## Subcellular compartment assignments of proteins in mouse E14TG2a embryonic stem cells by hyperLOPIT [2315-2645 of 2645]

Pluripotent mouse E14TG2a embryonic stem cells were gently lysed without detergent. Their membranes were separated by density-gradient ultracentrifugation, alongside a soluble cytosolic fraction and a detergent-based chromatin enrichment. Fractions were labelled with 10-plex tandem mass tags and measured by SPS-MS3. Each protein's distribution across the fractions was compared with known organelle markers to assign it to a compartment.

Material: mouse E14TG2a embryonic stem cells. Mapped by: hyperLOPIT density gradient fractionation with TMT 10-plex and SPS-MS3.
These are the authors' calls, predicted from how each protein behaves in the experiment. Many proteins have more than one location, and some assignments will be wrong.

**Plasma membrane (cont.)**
- Chmp6 Charged multivesicular body protein 6 [UniProt gives endomembrane system and endosome membrane]
- Cldn4 Claudin-4
- Cldnd1 Claudin domain-containing protein 1
- Clic4 Chloride intracellular channel protein 4
- Cnp 2',3'-cyclic-nucleotide 3'-phosphodiesterase
- Cntfr Ciliary neurotrophic factor receptor subunit alpha
- Cr1l Complement component receptor 1-like protein
- Csnk1g1 Casein kinase I isoform gamma-1 [UniProt gives cytoplasm]
- Csnk1g3 Casein kinase I isoform gamma-3 [UniProt gives cytoplasm]
- Ctdsp1 Carboxy-terminal domain RNA polymerase II polypeptide A small phosphatase 1 [UniProt gives nucleus]
- Ctdsp2 Carboxy-terminal domain RNA polymerase II polypeptide A small phosphatase 2 [UniProt gives nucleus]
- Ctnna1 Catenin alpha-1
- Ctnnal1 Alpha-catulin
- Ctnnb1 Catenin beta-1
- Ctnnd1 Catenin delta-1
- Cxadr Coxsackievirus and adenovirus receptor homolog
- Cyfip1 Cytoplasmic FMR1-interacting protein 1 [UniProt gives cytoplasm and perinuclear region]
- Cyfip2 Cytoplasmic FMR1-interacting protein 2 [UniProt gives cytoplasm and nucleus]
- Daam1 Disheveled-associated activator of morphogenesis 1 [UniProt gives cytoplasm and cytoskeleton]
- Dag1 Dystroglycan 1
- Dcbld2 Discoidin, CUB and LCCL domain-containing protein 2
- Dcun1d3 DCN1-like protein 3
- Dip2a Disco-interacting protein 2 homolog A
- Dip2b Disco-interacting protein 2 homolog B [UniProt gives cell projection and dendrite]
- Dlg1 Disks large homolog 1
- Dmd Dystrophin
- Dnajc5 DnaJ homolog subfamily C member 5
- Dock9 Dedicator of cytokinesis protein 9 [UniProt gives endomembrane system]
- Dpp4 Dipeptidyl peptidase 4
- Dsg2 Desmoglein-2
- Dtna Dystrobrevin alpha
- Eda2r Tumor necrosis factor receptor superfamily member 27
- Efnb1 Ephrin-B1
- Efr3a Protein EFR3 homolog A
- Emb Embigin
- Eng Endoglin
- Enpp3 Ectonucleotide pyrophosphatase/phosphodiesterase family member 3
- Epb41 Protein 4.1 [UniProt gives nucleus and cytoplasm]
- Epb41l2 Band 4.1-like protein 2
- Epb41l3 Band 4.1-like protein 3
- Epb41l4a Band 4.1-like protein 4A [UniProt gives cytoplasm and cytoskeleton]
- Epb41l5 Band 4.1-like protein 5
- Epcam Epithelial cell adhesion molecule
- Epha2 Ephrin type-A receptor 2
- Epha4 Ephrin type-A receptor 4
- Ephb2 Ephrin type-B receptor 2
- Ephb3 Ephrin type-B receptor 3
- Ephb4 Ephrin type-B receptor 4
- Eras GTPase ERas
- Erbb2 Receptor tyrosine-protein kinase erbB-2
- Erbb3 Receptor tyrosine-protein kinase erbB-3
- Erbin Erbin
- Exoc2 Exocyst complex component 2 [UniProt gives midbody and midbody ring]
- Exoc8 Exocyst complex component 8 [UniProt gives cytoplasm and perinuclear region]
- Ezr Ezrin
- F11r Junctional adhesion molecule A
- Fam234a Protein FAM234A
- Farp2 FERM, ARHGEF and pleckstrin domain-containing protein 2
- Fbxl20 F-box/LRR-repeat protein 20 [UniProt gives cytoplasm]
- Fermt2 Fermitin family homolog 2
- Fgd5 FYVE, RhoGEF and PH domain-containing protein 5 [UniProt gives cytoplasm and cytoskeleton]
- Fgfr1 Fibroblast growth factor receptor 1
- Flot2 Flotillin-2
- Fmnl3 Formin-like protein 3
- Folr1 Folate receptor alpha
- Fxyd6 FXYD domain-containing ion transport regulator 6
- Fyco1 FYVE and coiled-coil domain-containing protein 1 [UniProt gives cytoplasmic vesicle and autophagosome]
- Gab1 GRB2-associated-binding protein 1
- Gap43 Neuromodulin
- Glipr2 Golgi-associated plant pathogenesis-related protein 1 [UniProt gives Golgi]
- Gna11 Guanine nucleotide-binding protein subunit alpha-11
- Gna12 Guanine nucleotide-binding protein subunit alpha-12
- Gna13 Guanine nucleotide-binding protein subunit alpha-13
- Gna14 Guanine nucleotide-binding protein subunit alpha-14
- Gnai2 Guanine nucleotide-binding protein G(i) subunit alpha-2
- Gnai3 Guanine nucleotide-binding protein G(i) subunit alpha-3
- Gnao1 Guanine nucleotide-binding protein G(o) subunit alpha
- Gnaq Guanine nucleotide-binding protein G(q) subunit alpha
- Gnas Guanine nucleotide-binding protein G(s) subunit alpha isoforms short
- Gnb1 Guanine nucleotide-binding protein G(I)/G(S)/G(T) subunit beta-1
- Gnb2 Guanine nucleotide-binding protein G(I)/G(S)/G(T) subunit beta-2
- Gnb4 Guanine nucleotide-binding protein subunit beta-4
- Gng2 Guanine nucleotide-binding protein G(I)/G(S)/G(O) subunit gamma-2
- Gng5 Guanine nucleotide-binding protein G(I)/G(S)/G(O) subunit gamma-5
- Golga7 Golgin subfamily A member 7 [UniProt gives Golgi]
- Gpa33 Cell surface A33 antigen
- Gpc1 Glypican-1
- Gpc4 Glypican-4
- Grtp1 Growth hormone-regulated TBC protein 1
- Hck Tyrosine-protein kinase HCK
- Hras GTPase HRas
- Hycc1 Hyccin
- Icam1 Intercellular adhesion molecule 1
- Igf1r Insulin-like growth factor 1 receptor
- Igsf3 Immunoglobulin superfamily member 3
- Igsf8 Immunoglobulin superfamily member 8
- Ilk Scaffold protein ILK
- Insr Insulin receptor
- Iqgap1 Ras GTPase-activating-like protein IQGAP1
- Itga3 Integrin alpha-3
- Itga5 Integrin alpha-5
- Itga6 Integrin alpha-6
- Itgav Integrin alpha-V
- Itgb1 Integrin beta-1
- Itgb5 Integrin beta-5
- Jak1 Tyrosine-protein kinase JAK1 [UniProt gives endomembrane system]
- Jam2 Junctional adhesion molecule B
- Jup Junction plakoglobin
- Kirrel1 Kin of IRRE-like protein 1
- Kirrel2 Kin of IRRE-like protein 2
- Kit Mast/stem cell growth factor receptor Kit
- Kras GTPase KRas
- Krit1 Krev interaction trapped protein 1
- Lin7c Protein lin-7 homolog C
- Litaf Lipopolysaccharide-induced tumor necrosis factor-alpha factor homolog
- Llgl1 Lethal(2) giant larvae protein homolog 1 [UniProt gives early endosome membrane and Golgi]
- Llgl2 LLGL scribble cell polarity complex component 2 [UniProt gives cytoplasm]
- Lrrc1 Leucine-rich repeat-containing protein 1 [UniProt gives cytoplasm and membrane]
- Lrrc57 Leucine-rich repeat-containing protein 57
- Lsr Lipolysis-stimulated lipoprotein receptor
- Lyn Tyrosine-protein kinase Lyn
- Map4k4 Mitogen-activated protein kinase kinase kinase kinase 4 [UniProt gives cytoplasm]
- Marcksl1 MARCKS-related protein
- Mcam Cell surface glycoprotein MUC18
- Mfap3 Microfibril-associated glycoprotein 3
- Mgrn1 E3 ubiquitin-protein ligase MGRN1
- Mme Neprilysin
- Mmp14 Matrix metalloproteinase-14
- Mpp2 MAGUK p55 subfamily member 2 [UniProt gives cell projection and dendrite]
- Mpp7 MAGUK p55 subfamily member 7
- Mpzl1 Myelin protein zero-like protein 1
- Mpzl2 Myelin protein zero-like protein 2
- Mras Ras-related protein M-Ras
- Msn Moesin
- Mtss1 Protein MTSS 1 [UniProt gives cytoplasm and cytoskeleton]
- Myo1b Unconventional myosin-Ib
- Myo1c Unconventional myosin-Ic [UniProt gives cytoplasm and nucleus]
- Myo1d Unconventional myosin-Id
- Ncam1 Neural cell adhesion molecule 1
- Nckap1 Nck-associated protein 1
- Nectin2 Nectin-2
- Nectin3 Nectin-3
- Neu3 Sialidase-3
- Nf1 Neurofibromin
- Nf2 Merlin
- Nherf1 Na(+)/H(+) exchange regulatory cofactor NHE-RF1
- Niban1 Protein Niban 1 [UniProt gives cytoplasm and membrane]
- Notch1 Neurogenic locus notch homolog protein 1
- Notch2 Neurogenic locus notch homolog protein 2
- Nptn Neuroplastin
- Nradd Death domain-containing membrane protein NRADD
- Nras GTPase NRas
- P0C913 Overexpressed in colon carcinoma 1 protein homolog
- Pacsin3 Protein kinase C and casein kinase II substrate protein 3
- Pald1 Paladin [UniProt gives cytoplasm and cytosol]
- Palm Paralemmin-1
- Pals1 Protein PALS1
- Pals2 Protein PALS2
- Pard6b Partitioning defective 6 homolog beta
- Parvb Beta-parvin
- Pdzd4 PDZ domain-containing protein 4 [UniProt gives cytoplasm and cell cortex]
- Pecam1 Platelet endothelial cell adhesion molecule
- Pik3ca Phosphatidylinositol 4,5-bisphosphate 3-kinase catalytic subunit alpha isoform
- Pip5k1a Phosphatidylinositol 4-phosphate 5-kinase type-1 alpha
- Pip5k1c Phosphatidylinositol 4-phosphate 5-kinase type-1 gamma
- Pkn2 Serine/threonine-protein kinase N2
- Pkp4 Plakophilin-4
- Plcb3 1-phosphatidylinositol 4,5-bisphosphate phosphodiesterase beta-3 [UniProt gives cytoplasm and membrane]
- Plcd1 1-phosphatidylinositol 4,5-bisphosphate phosphodiesterase delta-1
- Plcd3 1-phosphatidylinositol 4,5-bisphosphate phosphodiesterase delta-3
- Plscr1 Phospholipid scramblase 1
- Plscr3 Phospholipid scramblase 3 [UniProt gives mitochondrion and nucleus]
- Plxna1 Plexin-A1
- Plxnb1 Plexin-B1
- Ppic Peptidyl-prolyl cis-trans isomerase C [UniProt gives cytoplasm]
- Ppp1r18 Phostensin [UniProt gives cytoplasm and cytoskeleton]
- Prkaca cAMP-dependent protein kinase catalytic subunit alpha
- Prkacb cAMP-dependent protein kinase catalytic subunit beta
- Prkar1a cAMP-dependent protein kinase type I-alpha regulatory subunit
- Prkci Protein kinase C iota type [UniProt gives cytoplasm and membrane]
- Prkx cAMP-dependent protein kinase catalytic subunit PRKX [UniProt gives cytoplasm and nucleus]
- Psen1 Presenilin-1
- Ptgfrn Prostaglandin F2 receptor negative regulator [UniProt gives endoplasmic reticulum and Golgi]
- Ptk7 Inactive tyrosine-protein kinase 7
- Ptpn13 Tyrosine-protein phosphatase non-receptor type 13 [UniProt gives cytoplasm and cytoskeleton]
- Ptprg Receptor-type tyrosine-protein phosphatase gamma
- Ptprj Receptor-type tyrosine-protein phosphatase eta
- Ptprk Receptor-type tyrosine-protein phosphatase kappa
- Q9CPS8 Small membrane A-kinase anchor protein
- Rab23 Ras-related protein Rab-23
- Rab34 Ras-related protein Rab-34 [UniProt gives cytoplasm and Golgi]
- Rab35 Ras-related protein Rab-35
- Rac1 Ras-related C3 botulinum toxin substrate 1
- Raet1a Retinoic acid early-inducible protein 1-alpha
- Rala Ras-related protein Ral-A
- Ralb Ras-related protein Ral-B
- Rap1a Ras-related protein Rap-1A
- Rap1b Ras-related protein Rap-1b
- Rap2b Ras-related protein Rap-2b [UniProt gives recycling endosome membrane]
- Rap2c Ras-related protein Rap-2c [UniProt gives cytoplasm and recycling endosome membrane]
- Rasa2 Ras GTPase-activating protein 2
- Rasa3 Ras GTPase-activating protein 3
- Rdx Radixin
- Reck Reversion-inducing cysteine-rich protein with Kazal motifs
- Rell1 RELT-like protein 1
- Rgs19 Regulator of G-protein signaling 19
- Rhbdf2 Inactive rhomboid protein 2 [UniProt gives endoplasmic reticulum]
- Rhob Rho-related GTP-binding protein RhoB
- Rhof Rho-related GTP-binding protein RhoF
- Rhog Rho-related GTP-binding protein RhoG
- Rnd3 Rho-related GTP-binding protein RhoE [UniProt gives Golgi]
- Rnf149 E3 ubiquitin-protein ligase RNF149
- Robo1 Roundabout homolog 1
- Ror1 Inactive tyrosine-protein kinase transmembrane receptor ROR1
- Ror2 Tyrosine-protein kinase transmembrane receptor ROR2
- Rp2 Protein XRP2
- Rras Ras-related protein R-Ras
- Rras2 Ras-related protein R-Ras2
- Rspry1 RING finger and SPRY domain-containing protein 1
- Scrib Protein scribble homolog
- Sh3bp4 SH3 domain-binding protein 4
- Slc12a2 Solute carrier family 12 member 2
- Slc15a1 Solute carrier family 15 member 1
- Slc16a1 Monocarboxylate transporter 1
- Slc16a3 Monocarboxylate transporter 4
- Slc1a4 Neutral amino acid transporter A
- Slc1a5 Neutral amino acid transporter B(0)
- Slc26a2 Sulfate transporter
- Slc29a1 Equilibrative nucleoside transporter 1
- Slc29a2 Equilibrative nucleoside transporter 2
- Slc2a1 Solute carrier family 2, facilitated glucose transporter member 1
- Slc2a3 Solute carrier family 2, facilitated glucose transporter member 3
- Slc30a1 Proton-coupled zinc antiporter SLC30A1
- Slc31a1 High affinity copper uptake protein 1
- Slc38a4 Sodium-coupled neutral amino acid transporter 4
- Slc39a10 Zinc transporter ZIP10
- Slc39a6 Zinc transporter ZIP6
- Slc3a2 Amino acid transporter heavy chain SLC3A2
- Slc43a1 Large neutral amino acids transporter small subunit 3
- Slc43a2 Large neutral amino acids transporter small subunit 4
- Slc44a1 Choline transporter-like protein 1
- Slc44a2 Choline transporter-like protein 2
- Slc45a4 Solute carrier family 45 member 4
- Slc4a2 Anion exchange protein 2
- Slc52a2 Solute carrier family 52, riboflavin transporter, member 2
- Slc5a6 Sodium-dependent multivitamin transporter
- Slc6a6 Sodium- and chloride-dependent taurine transporter
- Slc7a1 High affinity cationic amino acid transporter 1
- Slc7a5 Large neutral amino acids transporter small subunit 1
- Smpdl3b Acid sphingomyelinase-like phosphodiesterase 3b
- Snap23 Synaptosomal-associated protein 23
- Snta1 Alpha-1-syntrophin
- Sntb2 Beta-2-syntrophin
- Specc1 Cytospin-B [UniProt gives nucleus and membrane]
- Spn Leukosialin
- Spred2 Sprouty-related, EVH1 domain-containing protein 2
- Src Proto-oncogene tyrosine-protein kinase Src
- Srgap2 SLIT-ROBO Rho GTPase-activating protein 2
- Srgap3 SLIT-ROBO Rho GTPase-activating protein 3
- Stk16 Serine/threonine-protein kinase 16 [UniProt gives cytoplasm and perinuclear region]
- Stx3 Syntaxin-3
- Stx4 Syntaxin-4
- Stxbp1 Syntaxin-binding protein 1 [UniProt gives cytoplasm and cytosol]
- Stxbp2 Syntaxin-binding protein 2
- Stxbp3 Syntaxin-binding protein 3
- Susd2 Sushi domain-containing protein 2
- Syt7 Synaptotagmin-7
- Taok1 Serine/threonine-protein kinase TAO1 [UniProt gives cytoplasm]
- Taok2 Serine/threonine-protein kinase TAO2 [UniProt gives cytoplasmic vesicle membrane and cytoplasm]
- Taok3 Serine/threonine-protein kinase TAO3
- Tbc1d10a TBC1 domain family member 10A [UniProt gives cell projection and microvillus]
- Tbc1d10b TBC1 domain family member 10B [UniProt gives cytoplasm]
- Thy1 Thy-1 membrane glycoprotein
- Tln2 Talin-2
- Tlnrd1 Talin rod domain-containing protein 1
- Tlr2 Toll-like receptor 2
- Tmem185b Transmembrane protein 185B
- Tmem237 Transmembrane protein 237
- Tnfrsf10b Tumor necrosis factor receptor superfamily member 10B
- Tnfrsf22 Tumor necrosis factor receptor superfamily member 22
- Trpm4 Transient receptor potential cation channel subfamily M member 4
- Tspan14 Tetraspanin-14
- Txnip Thioredoxin-interacting protein [UniProt gives cytoplasm]
- Ube2f NEDD8-conjugating enzyme UBE2F
- Ubl3 Ubiquitin-like protein 3
- Ubtd1 Ubiquitin domain-containing protein 1
- Usp12 Ubiquitin carboxyl-terminal hydrolase 12
- Usp46 Ubiquitin carboxyl-terminal hydrolase 46 [UniProt gives cytoplasm]
- Usp6nl USP6 N-terminal-like protein [UniProt gives Golgi and cytoplasmic vesicle]
- Vangl1 Vang-like protein 1
- Vangl2 Vang-like protein 2
- Wasf2 Actin-binding protein WASF2
- Wasf3 Actin-binding protein WASF3 [UniProt gives cytoplasm and cytoskeleton]
- Wdr20 WD repeat-containing protein 20 [UniProt gives cytoplasm and nucleus]
- Wwp2 NEDD4-like E3 ubiquitin-protein ligase WWP2 [UniProt gives nucleus]
- Yes1 Tyrosine-protein kinase Yes
- Zdhhc5 Palmitoyltransferase ZDHHC5

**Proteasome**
- Adrm1 Proteasomal ubiquitin receptor ADRM1
- Psma1 Proteasome subunit alpha type-1
- Psma2 Proteasome subunit alpha type-2
- Psma3 Proteasome subunit alpha type-3
- Psma4 Proteasome subunit alpha type-4
- Psma5 Proteasome subunit alpha type-5
- Psma6 Proteasome subunit alpha type-6
- Psma7 Proteasome subunit alpha type-7
- Psmb1 Proteasome subunit beta type-1
- Psmb2 Proteasome subunit beta type-2
- Psmb3 Proteasome subunit beta type-3
- Psmb4 Proteasome subunit beta type-4
- Psmb5 Proteasome subunit beta type-5
- Psmb6 Proteasome subunit beta type-6
- Psmb7 Proteasome subunit beta type-7
- Psmc1 26S proteasome regulatory subunit 4
- Psmc2 26S proteasome regulatory subunit 7
- Psmc3 26S proteasome regulatory subunit 6A
- Psmc4 26S proteasome regulatory subunit 6B
- Psmc5 26S proteasome regulatory subunit 8
- Psmc6 26S proteasome regulatory subunit 10B
- Psmd1 26S proteasome non-ATPase regulatory subunit 1
- Psmd11 26S proteasome non-ATPase regulatory subunit 11
- Psmd12 26S proteasome non-ATPase regulatory subunit 12
- Psmd13 26S proteasome non-ATPase regulatory subunit 13
- Psmd2 26S proteasome non-ATPase regulatory subunit 2
- Psmd3 26S proteasome non-ATPase regulatory subunit 3
- Psmd5 26S proteasome non-ATPase regulatory subunit 5
- Psmd6 26S proteasome non-ATPase regulatory subunit 6
- Psmd7 26S proteasome non-ATPase regulatory subunit 7
- Psmd8 26S proteasome non-ATPase regulatory subunit 8
- Psme2 Proteasome activator complex subunit 2
- Psme4 Proteasome activator complex subunit 4
- Txnl1 Thioredoxin-like protein 1